Homo sapiens DNA topoisomerase 2-beta (TOP2B) (entries 1 to 285 of 1140)

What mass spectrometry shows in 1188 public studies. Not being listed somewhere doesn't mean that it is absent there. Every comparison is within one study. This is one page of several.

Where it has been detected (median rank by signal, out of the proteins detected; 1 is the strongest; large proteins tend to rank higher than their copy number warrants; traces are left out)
• iPSC-derived neuronal cells — rank 31 of 7600 (1 study)
• iPSC-derived neural cells — rank 33 of 8300 (1 study)
• OCI-Ly1 cells — rank 58 of 7900 (1 study)
• TEX cells — rank 54 of 6800 (1 study)
• KBM-7 cells — rank 62 of 7500 (1 study)
• D283 Med cells — rank 76 of 9600 (1 study)
• NCI-H1568 cells — rank 74 of 7200 (1 study)
• MEL202 R625G-DEG cells — rank 78 of 7900 (1 study)
• acute myeloid leukemia cells — rank 59 of 4300 (1 study)
• proximal tubular epithelial cells — rank 77 of 6400 (1 study)
• BT-20 cells — rank 96 of 8100 (1 study)
• RC-K8 cells — rank 120 of 7800 (1 study)
• RS4;11 cells — rank 100 of 5800 (1 study)
• JJN-3 cells — rank 150 of 8400 (1 study)
• K029A cells — rank 140 of 6600 (1 study)
• VCaP cells — rank 150 of 7100 (1 study)
• N/TERT-1 keratinocytes — rank 150 of 6900 (1 study)
• THP-1 macrophages (Homo sapiens with Vaccinia virus) — rank 150 of 7200 (1 study)
• A549-hACE2 cells — rank 150 of 6700 (1 study)
• cortical plate — rank 95 of 2600 (1 study)
• A549-hACE2 cells (Homo sapiens with Severe acute respiratory syndrome coronavirus 2) — rank 160 of 6700 (1 study)
• fibroblasts (Homo sapiens with Human betaherpesvirus 5) — rank 160 of 6900 (1 study)
• NCI-H929 cells — rank 180 of 8500 (1 study)
• fibroblasts (Homo sapiens with Murine respirovirus) — rank 170 of 7300 (1 study)
• TIG-3 cells — rank 160 of 6700 (1 study)
• ovarian clear cell carcinoma cells — rank 160 of 6100 (1 study)
• Huh7 cells (Homo sapiens with MERS coronavirus) — rank 180 of 6900 (1 study)
• GP2d cells — rank 170 of 6200 (1 study)
• stem cell-derived cerebral organoids — rank 170 of 5600 (1 study)
• SEM cells — rank 220 of 8100 (1 study)
• MM6 cells — rank 190 of 5900 (1 study)
• MDA-MB-231-LM2 cells — rank 190 of 5600 (1 study)
• MCF7 and T47D cells — rank 220 of 7400 (1 study)
• iPSC-derived retinal pigment epithelium — rank 220 of 7600 (1 study)
• embryoid bodies — rank 220 of 7200 (1 study)
• ML-2 cells — rank 200 of 5800 (1 study)
• iPSC-derived cardioids — rank 180 of 4600 (1 study)
• CD34+ bone marrow cells — rank 170 of 4100 (1 study)
• Flp-In T-REx 293 cells — rank 250 of 8300 (1 study)
• Mono-Mac-6 cells — rank 220 of 6000 (1 study)
• peripheral blood AML blasts — rank 210 of 5500 (1 study)
• PL-21 cells — rank 220 of 5700 (1 study)
• cortical organoids — rank 200 of 4800 (5 studies, 65 to 550)
• peripheral blood leukemia cells — rank 220 of 5600 (3 studies, 180 to 240)
• HFFF-TERT fibroblasts (Homo sapiens with Vaccinia virus) — rank 250 of 6900 (2 studies, 230 to 280)
• HFFF-TERT fibroblasts — rank 260 of 6900 (2 studies, 230 to 280)
• Huh7 cells (Homo sapiens with SARS coronavirus) — rank 250 of 6500 (1 study)
• SET-2 cells — rank 240 of 5900 (1 study)
• OCI-AML5 cells — rank 240 of 5900 (1 study)
• cervical squamous cell carcinoma cells — rank 260 of 6300 (1 study)
• iPSC-derived cardiac cells — rank 270 of 6800 (1 study)
• Ewing sarcoma xenograft tumors (Homo sapiens with Mus musculus) — rank 250 of 5600 (1 study)
• pluripotent stem cell-derived neurons — rank 220 of 4100 (1 study)
• KG-1 cells — rank 270 of 6000 (1 study)
• renal proximal tubular epithelial cells (Homo sapiens with BK polyomavirus) — rank 300 of 7500 (1 study)
• KCNR cells — rank 320 of 8700 (1 study)
• U937 cells — rank 260 of 5400 (6 studies, 79 to 1100)
• ME-1 cells — rank 270 of 5800 (1 study)
• Hep3B2.1-7 cells — rank 290 of 6600 (1 study)
• HFFF-TERT fibroblasts (Homo sapiens with Human betaherpesvirus 5) — rank 300 of 7000 (2 studies, 110 to 480)
• MRC-5 cells (Homo sapiens with Simian adenovirus Y25 with Severe acute respiratory syndrome coronavirus 2) — rank 280 of 5900 (1 study)
• retinal pigment epithelium — rank 300 of 7100 (1 study)
• EOL-1 cells — rank 280 of 5900 (1 study)
• tumor — rank 280 of 6200 (1 study)
• renal proximal tubular epithelial cells — rank 320 of 7500 (1 study)
• medulloblastoma tumor — rank 330 of 8300 (1 study)
• CHME3 cells — rank 230 of 3800 (1 study)
• osteosarcoma cells — rank 310 of 7100 (1 study)
• U1 cells (Homo sapiens with Human immunodeficiency virus 1) — rank 300 of 6400 (1 study)
• nasal mucosa — rank 240 of 4000 (1 study)
• giant cell tumor of bone cells — rank 320 of 7000 (1 study)
• CD34+ hematopoietic stem/progenitor cells — rank 320 of 7000 (1 study)
• medulloblastoma — rank 340 of 7700 (2 studies, 320 to 360)
• SIG-M5 cells — rank 300 of 5800 (1 study)
• peripheral blood leukocytes — rank 260 of 4100 (1 study)
• HEL92.1.7 cells — rank 310 of 5800 (1 study)
• Hs 578T cells — rank 300 of 5600 (2 studies, 160 to 440)
• KG-1a cells — rank 310 of 6000 (1 study)
• CD4+CCR6+ T cells — rank 290 of 5000 (1 study)
• EA.hy926 cells — rank 370 of 7900 (2 studies, 320 to 420)
• BT-549 cells — rank 320 of 5900 (4 studies, 92 to 1400)
• HFFF-TERT fibroblasts (Homo sapiens with human cytomegalovirus) — rank 320 of 5800 (1 study)
• MAST109 cells — rank 400 of 8700 (1 study)
• HL-60 cells — rank 290 of 4600 (6 studies, 88 to 1400)
• pleura — rank 320 of 5500 (1 study)
• soleus muscle — rank 330 of 5800 (1 study)
• LM2 cells — rank 380 of 7400 (1 study)
• peripheral blood mononuclear cells — rank 340 of 5900 (5 studies, 130 to 2400)
• urothelial cells — rank 380 of 7500 (1 study)
• A549 cells (Homo sapiens with Simian adenovirus Y25 with Severe acute respiratory syndrome coronavirus 2) — rank 350 of 6400 (1 study)
• iPSC-derived astrocytes (Homo sapiens with JC polyomavirus) — rank 390 of 7600 (1 study)
• cerebral organoids — rank 340 of 5700 (8 studies, middle half 290 to 630)
• ventricular zone — rank 230 of 2600 (1 study)
• urothelial cells (Homo sapiens with BK polyomavirus) — rank 390 of 7500 (1 study)
• LNCaP AI cells — rank 370 of 6700 (1 study)
• NB1 cells — rank 420 of 8300 (2 studies, 130 to 720)
• Mast97 cells — rank 440 of 8700 (1 study)
• fibroblasts (Homo sapiens with human cytomegalovirus) — rank 390 of 6600 (1 study)
• MOLT-4 cells — rank 360 of 5600 (2 studies, 320 to 400)
• cancer cell lines — rank 420 of 7300 (1 study)
• HaCaT cells (Homo sapiens with Human alphaherpesvirus 1) — rank 380 of 5800 (1 study)
• OCI-AML2 cells — rank 360 of 5200 (2 studies, 320 to 400)
• WaGa cells (Homo sapiens with Merkel cell polyomavirus) — rank 320 of 4200 (1 study)
• PLB-985 cells — rank 390 of 5900 (1 study)
• thymus — rank 280 of 3100 (1 study)
• low-density neutrophils — rank 300 of 3200 (1 study)
• gastric cancer cell lines — rank 450 of 7500 (1 study)
• SF188 cells — rank 280 of 2800 (1 study)
• induced neurons — rank 430 of 6700 (4 studies, 260 to 970)
• iPS cells — rank 310 of 3400 (5 studies, 250 to 890)
• NB4 cells — rank 370 of 4900 (2 studies, 260 to 480)
• embryonic stem cells — rank 460 of 7100 (6 studies, 79 to 1100)
• KYSE-270 cells — rank 500 of 8300 (1 study)
• stem cell-derived cardiomyocyte aggregates — rank 350 of 4000 (1 study)
• A-498 cells — rank 490 of 7400 (1 study)
• LS180 cells — rank 590 of 11000 (1 study)
• HFFF2 cells — rank 470 of 6700 (1 study)
• SKM-1 cells — rank 440 of 6000 (1 study)
• BT-474 cells — rank 440 of 5800 (4 studies, 23 to 1500)
• A549 cells (Homo sapiens with Human adenovirus C serotype 5) — rank 430 of 5600 (1 study)
• neurons — rank 440 of 5800 (1 study)
• OCI cells — rank 310 of 2900 (1 study)
• Kasumi-1 cells — rank 400 of 4500 (3 studies, 280 to 980)
• NCI-H660 cells — rank 580 of 9500 (1 study)
• kidney tubular epithelial cells — rank 580 of 9200 (1 study)
• OPM-2 cells — rank 560 of 8100 (1 study)
• PEO1 cells — rank 500 of 6300 (1 study)
• 293T cells (Homo sapiens with Severe acute respiratory syndrome coronavirus 2) — rank 550 of 7600 (1 study)
• AML cells — rank 480 of 5700 (3 studies, 47 to 580)
• right atrial appendage — rank 400 of 3900 (1 study)
• midbrain organoids — rank 430 of 4400 (2 studies, 180 to 670)
• synovial membrane — rank 540 of 7000 (1 study)
• lymphoblastoid cells — rank 340 of 2700 (1 study)
• osteoblasts — rank 540 of 7100 (1 study)
• astrocytes (Homo sapiens with Human immunodeficiency virus 1 with Severe acute respiratory syndrome coronavirus 2) — rank 490 of 5600 (1 study)
• T-ALL cells — rank 450 of 4800 (2 studies, 75 to 830)
• double-positive cells — rank 500 of 5800 (1 study)
• dermal microvascular endothelial cells — rank 540 of 6700 (2 studies, 200 to 870)
• glioma stem cells — rank 560 of 7000 (3 studies, 530 to 970)
• 1BR3-hTERT cells — rank 580 of 7400 (1 study)
• diffuse intrinsic pontine glioma cells — rank 340 of 2600 (1 study)
• SNU-C5 cells (Homo sapiens with Escherichia coli) — rank 650 of 9100 (1 study)
• iPSC-derived neurons — rank 570 of 6800 (6 studies, 240 to 1600)
• iPSC-derived cortical neurons — rank 510 of 5500 (2 studies, 420 to 610)
• SNU-C5 cells — rank 630 of 8000 (1 study)
• OCI-AML3 cells — rank 470 of 4300 (3 studies, 300 to 1000)
• Merkel cell carcinoma xenograft tumor (Homo sapiens with Mus musculus) — rank 740 of 11000 (1 study)
• PSN1 cells — rank 690 of 8900 (1 study)
• astrocytes (Homo sapiens with Severe acute respiratory syndrome coronavirus 2) — rank 550 of 5600 (1 study)
• skin-derived mast cells — rank 470 of 4100 (1 study)
• OV231 cells — rank 630 of 7200 (1 study)
• retina — rank 470 of 4100 (2 studies, 200 to 750)
• LOUCY cells — rank 460 of 3600 (1 study)
• HFFF2 cells (Homo sapiens with Human betaherpesvirus 5) — rank 630 of 6800 (1 study)
• AML blasts — rank 580 of 5800 (2 studies, 200 to 970)
• A673 cells — rank 600 of 5900 (2 studies, 160 to 1000)
• SH-SY5Y cells — rank 660 of 7100 (15 studies, middle half 230 to 990)
• induced pluripotent stem cells — rank 670 of 7200 (19 studies, middle half 400 to 1200)
• pancreatic neuroendocrine neoplasm — rank 660 of 7000 (1 study)
• LUHMES cells — rank 550 of 4700 (2 studies, 300 to 790)
• naive T cells — rank 590 of 5400 (1 study)
• RPMI-8226 cells — rank 640 of 6200 (2 studies, 500 to 770)
• JeKo-1 cells — rank 610 of 5500 (1 study)
• SK-N-SH cells (Homo sapiens with Severe acute respiratory syndrome coronavirus 2) — rank 560 of 4600 (1 study)
• UT-7 cells — rank 630 of 5900 (1 study)
• MV4-11 cells — rank 650 of 6300 (6 studies, 250 to 2700)
• T2 cells — rank 560 of 4700 (1 study)
• lateral ganglionic eminence — rank 230 of 770 (1 study)
• MOLT-16 cells — rank 480 of 3400 (1 study)
• C-28/I2 cells — rank 520 of 3800 (1 study)
• fibroblasts — rank 640 of 5700 (6 studies, 180 to 2700)
• OVCAR-3 cells — rank 790 of 8700 (2 studies, 510 to 1100)
• KMS-34 cells — rank 580 of 4700 (1 study)
• SW620 cells — rank 580 of 4500 (4 studies, 280 to 1300)
• OMM2.3 cells — rank 500 of 3300 (1 study)
• iPSC-derived dopaminergic neurons — rank 820 of 8800 (1 study)
• head and neck squamous cell carcinoma tumor — rank 840 of 9200 (1 study)
• iPSC-derived podocytes — rank 510 of 3400 (1 study)
• SD-1 cells — rank 660 of 5700 (1 study)
• skin tumor — rank 710 of 6500 (1 study)
• SNU-423 cells — rank 720 of 6600 (1 study)
• Calu-3 cells (Homo sapiens with Severe acute respiratory syndrome coronavirus 2) — rank 760 of 7400 (4 studies, 81 to 1400)
• COR-L24 cells — rank 820 of 8500 (1 study)
• A549 cells (Homo sapiens with Influenza B virus) — rank 650 of 5300 (1 study)
• A549 cells (Homo sapiens with Influenza A virus) — rank 750 of 7100 (4 studies, 340 to 1100)
• craniopharyngioma — rank 540 of 3600 (1 study)
• P12-ICHIKAWA cells — rank 520 of 3300 (1 study)
• U251 cells — rank 730 of 6600 (2 studies, 420 to 1000)
• 293T cells — rank 660 of 5400 (2 studies, 550 to 770)
• CHP-212 cells — rank 400 of 1900 (1 study)
• PEER cells — rank 530 of 3400 (1 study)
• 143B cells — rank 620 of 4500 (1 study)
• valve interstitial cells — rank 800 of 7600 (1 study)
• cortical neurons — rank 430 of 2200 (1 study)
• WM239A cells — rank 790 of 7200 (1 study)
• T47D cells — rank 670 of 5200 (6 studies, 150 to 2100)
• SiHa cells (Homo sapiens with Human papillomavirus type 16) — rank 590 of 3900 (1 study)
• MOLM-13 cells — rank 660 of 4800 (4 studies, 250 to 730)
• LP-1 cells — rank 860 of 8100 (1 study)
• Jurkat cells — rank 740 of 5900 (18 studies, middle half 510 to 940)
• PNT1A cells — rank 710 of 5300 (1 study)
• brain organoids (Homo sapiens with Oropouche virus) — rank 700 of 5200 (1 study)
• THP-1 cells — rank 650 of 4400 (19 studies, middle half 420 to 940)
• lentoid bodies — rank 910 of 8700 (1 study)
• HPAC cells — rank 770 of 6100 (1 study)
• HMC3 cells — rank 890 of 8100 (2 studies, 500 to 1300)
• Calu-3 cells — rank 870 of 7400 (2 studies, 320 to 1400)
• low-grade serous ovarian cancer cells — rank 580 of 3400 (1 study)
• SCC13 cells — rank 660 of 4400 (1 study)
• metastatic pancreatic ductal adenocarcinoma tumor — rank 840 of 7000 (1 study)
• DKFZ-BT40 cells — rank 760 of 5600 (1 study)
• low-grade serous ovarian carcinoma cell lines — rank 750 of 5500 (1 study)
• PeTa cells — rank 620 of 3700 (1 study)
• MCF7-TR cells — rank 370 of 1300 (1 study)
• trophectoderm-like cells — rank 950 of 8600 (1 study)
• iPSC-derived microglia — rank 840 of 6700 (2 studies, 230 to 1500)
• hepatocyte spheroids — rank 620 of 3700 (1 study)
• MDA-MB-468 cells — rank 780 of 5600 (5 studies, 190 to 1700)
• Ishikawa cells — rank 770 of 5400 (2 studies, 610 to 920)
• pericytes — rank 850 of 6500 (1 study)
• luminal progenitor cells — rank 810 of 5800 (1 study)
• teratoma — rank 620 of 3400 (1 study)
• differentiated neurons — rank 610 of 3200 (1 study)
• striatum — rank 310 of 840 (1 study)
• HAP1 cells — rank 910 of 7000 (10 studies, middle half 260 to 1000)
• MRC-5 cells — rank 750 of 4700 (2 studies, 310 to 1200)
• bone marrow leukemic blasts — rank 510 of 2200 (1 study)
• testis — rank 680 of 3900 (2 studies, 510 to 840)
• HaCaT cells — rank 920 of 7100 (4 studies, 360 to 1900)
• pancreatic tumor — rank 1000 of 8200 (2 studies, 680 to 1300)
• prostate cancer cells — rank 930 of 7100 (3 studies, 290 to 1200)
• bone marrow — rank 690 of 3800 (2 studies, 450 to 930)
• HEK293T cells — rank 810 of 5300 (39 studies, middle half 530 to 1100)
• Burkitt lymphoma tumor — rank 780 of 4900 (1 study)
• TT cells — rank 1000 of 8100 (1 study)
• ovarian tumor — rank 960 of 7300 (3 studies, 860 to 4100)
• prefrontal cortex — rank 1000 of 8500 (1 study)
• memory T cells — rank 840 of 5500 (1 study)
• intermediate monocytes — rank 730 of 4100 (1 study)
• DKFZ-BT66 cells — rank 860 of 5700 (1 study)
• neural progenitor cells — rank 710 of 4000 (6 studies, 640 to 1000)
• BJ-5ta cells — rank 920 of 6400 (1 study)
• HBLAK cells — rank 560 of 2400 (1 study)
• SUM159PT cells — rank 860 of 5600 (5 studies, 110 to 3100)
• T-REx-293 cells — rank 970 of 7100 (2 studies, 740 to 1200)
• spleen — rank 660 of 3200 (1 study)
• RKO cells — rank 840 of 5200 (9 studies, middle half 580 to 1300)
• ARPE-19 cells — rank 950 of 6600 (2 studies, 170 to 1700)
• NBL-S cells — rank 730 of 3900 (1 study)
• HCCLM3 cells — rank 900 of 5800 (1 study)
• KARPAS-45 cells — rank 680 of 3400 (1 study)
• iPSC-derived cardiomyocytes — rank 910 of 6000 (7 studies, 310 to 1900)
• CCRF-CEM cells — rank 710 of 3600 (1 study)
• frontal lobe — rank 650 of 3000 (1 study)
• chronic lymphocytic leukemia cells — rank 740 of 3800 (3 studies, 440 to 830)
• conventional CD4+ T cells — rank 650 of 3000 (1 study)
• hESC-derived organoids — rank 1000 of 7200 (1 study)
• CD8+ CAR-T cells — rank 960 of 6400 (1 study)
• mobilized peripheral blood CD34+ cells — rank 1100 of 8300 (1 study)
• medial ganglionic eminence — rank 340 of 760 (1 study)
• LGG275 astrocytoma cells — rank 890 of 5300 (1 study)
• SK-N-BE(2) cells (Homo sapiens with Human alphaherpesvirus 3) — rank 910 of 5600 (1 study)
• MCF7 cells — rank 810 of 4400 (32 studies, middle half 300 to 1300)
• NCI-H838 cells — rank 690 of 3100 (1 study)
• CD4+ T cells — rank 890 of 5200 (4 studies, 320 to 970)
• cultured cancer cells — rank 1100 of 8300 (1 study)
• endothelial cells — rank 820 of 4300 (1 study)
• SW1463 cells — rank 1200 of 8600 (1 study)
• ovarian carcinoma — rank 830 of 4400 (1 study)
• A549 cells — rank 1000 of 6300 (26 studies, middle half 650 to 1400)
• urothelial tumoroids — rank 780 of 3800 (1 study)
• NCI-H1975 cells — rank 940 of 5500 (2 studies, 780 to 1100)
• leukemic stem/progenitor cells — rank 1100 of 7800 (1 study)
• MEG-01 cells — rank 1100 of 7300 (2 studies, 1000 to 1200)
• THP-1 cells (Homo sapiens with Semliki Forest virus) — rank 900 of 4900 (1 study)
• cultured breast cell line — rank 1100 of 6900 (1 study)
• SU.86.86 cells — rank 1100 of 7900 (1 study)
• MKL-1 cells (Homo sapiens with Merkel cell polyomavirus) — rank 810 of 3900 (1 study)
• kidney tubulointerstitium — rank 1100 of 6800 (1 study)
• regulatory T cells — rank 720 of 3100 (1 study)
• iPSC-derived midbrain progenitor cells — rank 1100 of 6700 (1 study)
• kidney organoids — rank 810 of 3800 (2 studies, 280 to 1300)
• monocytes (Homo sapiens with Zika virus) — rank 700 of 2800 (1 study)
• HT-1080 cells — rank 890 of 4600 (4 studies, 740 to 3000)
• mesangial cells — rank 1100 of 6800 (1 study)